# Homo sapiens PLEKHG1 (Pleckstrin homology domain-containing family G member 1)

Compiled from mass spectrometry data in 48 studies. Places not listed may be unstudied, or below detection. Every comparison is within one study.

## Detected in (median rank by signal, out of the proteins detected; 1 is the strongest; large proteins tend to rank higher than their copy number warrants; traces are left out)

- HepaRG cells  #620 of 1800 (1 study)
- Burkitt lymphoma tumor  #1100 of 4900 (1 study)
- Flp-In 293 cells  #1500 of 7700 (1 study)
- OCI-Ly1 cells  #2500 of 7900 (1 study)
- HEK293 Flp-In cells  #2600 of 8400 (1 study)
- lung endothelial cells  #2900 of 8500 (1 study)
- colon submucosa/wall  #1800 of 3000 (1 study)
- RC-K8 cells  #2900 of 7800 (1 study)
- cardiac endothelial cells  #3100 of 8400 (1 study)
- mesenchymal stem cells  #2900 of 6300 (1 study)
- JeKo-1 cells  #2900 of 5500 (1 study)
- kidney endothelial cells  #3700 of 8500 (1 study)
- embryoid bodies  #3900 of 9000 (1 study)
- HAP1 cells  #3700 of 7600 (5 studies, 280 to 6600)
- blood outgrowth endothelial cells  #4000 of 8300 (1 study)
- GSC456 glioblastoma stem cells  #3800 of 7000 (1 study)
- HUVEC  #4300 of 8500 (1 study)
- renal proximal tubular epithelial cells  #3800 of 6400 (1 study)
- liver endothelial cells  #4400 of 8400 (1 study)
- renal proximal tubular epithelial cells (Homo sapiens with BK polyomavirus)  #3900 of 6400 (1 study)
- brain endothelial cells  #4600 of 8500 (1 study)
- aortic endothelial cells  #4700 of 8600 (1 study)
- embryonic stem cells  #5000 of 9000 (1 study)
- KYSE-270 cells  #4800 of 8300 (1 study)
- pancreatic tumor  #4900 of 8200 (2 studies, 4500 to 5400)
- foreskin fibroblasts  #5200 of 9000 (1 study)
- KM12 cells  #4500 of 6700 (1 study)
- iPSC-derived astrocytes (Homo sapiens with JC polyomavirus)  #4800 of 7600 (1 study)
- glioblastoma cells  #5000 of 7200 (1 study)
- endothelial colony forming cells  #5600 of 8300 (1 study)
- Huh7 cells  #7300 of 11000 (1 study)
- MDA-MB-468 cells  #7300 of 11000 (1 study)

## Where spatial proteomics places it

- centrosome  HEK293 cells

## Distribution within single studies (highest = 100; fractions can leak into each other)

- HCC1954 cells 100, HCC70 cells 71, SK-BR-3 cells 53, HCC1569 cells 45, down to LCC2 cells 35
- HCC1599 cells 100, HCC2157 cells 58, MDA-MB-468 cells 31, SUM185PE cells 29, down to BT-549 cells 24
- HPB-ALL cells 100, COG-LL-317 cells 61, KOPN-8 cells 44, MN-60 cells 37, down to MHH-CALL-3 cells 5

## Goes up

- covalent PIN1 inhibitor CL71 vs DMSO [cultured human cells]: 1.5-fold (n=2)
- embryoid bodies vs iPSCs [embryoid bodies differentiated from human hi12 iPSCs vs human hi12 induced pluripotent stem cells]: 3.7-fold (n=3)
- embryoid body differentiation vs undifferentiated stem cells [embryoid bodies differentiated from human H9 embryonic stem cells vs human H9 embryonic stem cells]: 1.7-fold (n=3)
- day 4 vs day 0 of neuronal differentiation [H9 human embryonic stem cells differentiating into induced neurons by NGN2 induction]: 2.2-fold (n=2)
- day 6 vs day 0 of neuronal differentiation [H9 human embryonic stem cells differentiating into induced neurons by NGN2 induction]: 2.3-fold (n=2)
- day 8 vs day 0 of neuronal differentiation [H9 human embryonic stem cells differentiating into induced neurons by NGN2 induction]: 3.2-fold (n=2)
- day 10 vs day 0 of neuronal differentiation [H9 human embryonic stem cells differentiating into induced neurons by NGN2 induction]: 4-fold (n=2)
- day 12 vs day 0 of neuronal differentiation [H9 human embryonic stem cells differentiating into induced neurons by NGN2 induction]: 4-fold (n=2)

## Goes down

- EBV infection (2 days) vs uninfected [primary B cells isolated from human peripheral blood and cultured]: 2.3-fold (n=3)
- EBV infection (4 days) vs uninfected [primary B cells isolated from human peripheral blood and cultured]: 3.7-fold (n=3)
- EBV infection (7 days) vs uninfected [primary B cells isolated from human peripheral blood and cultured]: 4.2-fold (n=3)
- EBV infection (14 days) vs uninfected [primary B cells isolated from human peripheral blood and cultured]: 5.3-fold (n=3)
- EBV infection (28 days) vs uninfected [primary B cells isolated from human peripheral blood and cultured]: 7.2-fold (n=3)
- 14 days of differentiation (PBS) vs undifferentiated [human neural stem cells differentiated in culture for 14 days vs human neural stem cells in culture]: 1.7-fold (n=3)
- 5 µM FRB44 vs untreated [patient-derived GNS166 glioma stem cells cultured as adherent neural stem cell cultures]: 2.4-fold (n=4)
- 5 µM FRB56 vs untreated [patient-derived GNS166 glioma stem cells cultured as adherent neural stem cell cultures]: 3.1-fold (n=4)
- BI03058451 (1 µM, 24 h) vs DMSO [human HEK293 cells]: 1.4-fold (n=3)
- cycloheximide (100 µg/ml, 24 h) vs DMSO [human HEK293 cells]: 1.4-fold (n=3)
- CC-885 (1 µM, 24 h) vs DMSO [human HEK293 cells]: 1.4-fold (n=3)
- day 1 vs day 0 of neuronal differentiation [H9 human embryonic stem cells differentiating into induced neurons by NGN2 induction]: 1.6-fold (n=2)
- compound T (48 h) vs DMSO [human NCI-H660 cells]: 1.7-fold (n=3)
- day 60 vs day 40 [intact dorsal forebrain-enriched telencephalic organoids grown from human H9 embryonic stem cells]: 1.3-fold (n=3)
- reconditioning with whole blood vs decellularized [tissue-engineered human veins]: 1.7-fold (n=15)

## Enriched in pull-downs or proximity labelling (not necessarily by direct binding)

- PLK1-3HA pull-down vs control pull-down [anti-HA pull-downs from human cultured cells arrested in mitosis with nocodazole and treated with BI-2536]: quantified only in PLK1-3HA (n=6)
- HA-miniTurboID-DPP9 S730A pull-down vs cells without bait, both with thapsigargin [streptavidin pull-downs of biotinylated proteins from human HEK293 DPP9 knockout Flp-In T-REx cells]: quantified only in mTB-DPP9 S730A bait (n=2)
- GFP-TRIB3 pull-down vs GFP alone [anti-GFP pull-downs from human HEK293T cells transiently expressing GFP-fusion proteins]: quantified only in TRIB3 WT (n=3)
- GFP-TRIB3 N-terminal deletion pull-down vs GFP alone [anti-GFP pull-downs from human HEK293T cells transiently expressing GFP-fusion proteins]: quantified only in TRIB3 dN (n=3)
- GFP-TRIB3 C-terminal deletion pull-down vs GFP alone [anti-GFP pull-downs from human HEK293T cells transiently expressing GFP-fusion proteins]: quantified only in TRIB3 dC (n=3)

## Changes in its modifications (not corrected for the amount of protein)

- S1061 phosphorylation (Q9ULL1): additional 10% serum (10 min) vs untreated [human SU-DHL-4 cells]: 1.7-fold higher (n=4)
- S1131 phosphorylation (Q9ULL1): 10% serum (10 min) vs untreated [human ML-1 cells]: 8-fold lower (n=4)
- S1165 phosphorylation (Q9ULL1): 10 µM ALGERNON (72 h) vs untreated [human U251 glioblastoma cells]: 1.9-fold lower (n=4)
- S1183 phosphorylation (Q9ULL1): 10% serum (10 min) vs untreated [human ML-1 cells]: 2.1-fold higher (n=4)
- S1192 phosphorylation (Q9ULL1): 10% serum (10 min) vs untreated [human DLD-1 cells]: 1.9-fold lower (n=4)
- S492 phosphorylation (Q9ULL1): additional 10% serum (10 min) vs untreated [human SU-DHL-4 cells]: 44-fold lower (n=4)
- S497 phosphorylation (Q9ULL1): MRTX1257 (24 h) vs DMSO [human NCI-H358 lung cancer cells]: 1.6-fold higher (n=4)
- S497 phosphorylation (Q9ULL1): 10% serum (10 min) vs untreated [human HaCaT cells]: 2.3-fold lower (n=4)
- S497 phosphorylation (Q9ULL1): Salmonella infection (30 min) vs uninfected [human HCT116 cells]: 4.5-fold lower (n=3)
- S497 phosphorylation (Q9ULL1): Salmonella infection for 2 h vs 30 min [human HCT116 cells]: 2.6-fold higher (n=3)
- S497 phosphorylation (Q9ULL1): glucagon vs vehicle [human hepatocellular carcinoma cells, phosphopeptide-enriched]: 1.5-fold lower (n=4)
- S497 phosphorylation (Q9ULL1): 4 days vs 0 min of differentiation [human pluripotent stem cells differentiating into cerebral organoids]: 2.1-fold higher (n=4)
- S497 phosphorylation (Q9ULL1): 8 days vs 0 min of differentiation [human pluripotent stem cells differentiating into cerebral organoids]: 4-fold higher (n=4)
- S587 phosphorylation (Q9ULL1): additional 10% serum (10 min) vs untreated [human SU-DHL-4 cells]: 2.3-fold higher (n=4)
- S610 phosphorylation (Q9ULL1): MRTX1257 (24 h) vs DMSO [human NCI-H358 lung cancer cells]: 1.7-fold higher (n=4)
- S611 phosphorylation (Q9ULL1): 1 µM ALGERNON (72 h) vs untreated [human U251 glioblastoma cells]: 1.9-fold higher (n=4)
- S63 phosphorylation (Q9ULL1): 10% serum (10 min) vs untreated [human ML-1 cells]: 22-fold lower (n=4)
- S634 phosphorylation (Q9ULL1): 30 min anti-IgM stimulation vs unstimulated, both with DMSO solvent [human BL-2 Burkitt lymphoma cells]: 1.8-fold higher (n=2)
- S695 phosphorylation (Q9ULL1): 10% serum (10 min) vs untreated [human DLD-1 cells]: 41-fold higher (n=4)
- S892 phosphorylation (Q9ULL1): MRTX1257 (72 h) vs DMSO [human NCI-H358 lung cancer cells]: 1.7-fold higher (n=4)
- S998 phosphorylation (Q9ULL1): 10% serum (10 min) vs untreated [human DLD-1 cells]: 2.8-fold lower (n=4)
- S998 phosphorylation (Q9ULL1): 10% serum (10 min) vs untreated [human ML-1 cells]: 1.9-fold lower (n=4)
- Y1042 tyrosine phosphorylation (Q9ULL1): 3-IB-PP1 (15 min) vs DMSO [human TMD8 B-cell lymphoma cells expressing analog-sensitive CSK-T266G]: 1.6-fold lower (n=2)
- Y1042 tyrosine phosphorylation (Q9ULL1): 3-IB-PP1 (120 min) vs DMSO [human TMD8 B-cell lymphoma cells expressing analog-sensitive CSK-T266G]: 1.9-fold lower (n=2)
- Y1109 phosphorylation (Q9ULL1): 10% serum (10 min) vs untreated [human HaCaT cells]: 3.3-fold higher (n=4)